## Staphylococcus aureus SAUSA300_2574 (Low-complexity protein)

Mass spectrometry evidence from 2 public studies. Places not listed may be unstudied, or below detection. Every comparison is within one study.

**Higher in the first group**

cefazolin (16 µg/mL) vs untreated, in Staphylococcus aureus USA300 JE2 cultures in BHI broth: 2.6× (n=3)
growth in milk vs growth on bovine serum, in Staphylococcus aureus JE2 (MRSA) cultures grown on agar: quantified only in Milk (n=5)

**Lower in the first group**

growth on bovine serum vs growth on BHI, in Staphylococcus aureus JE2 (MRSA) cultures grown on agar: quantified only in BHI (n=5)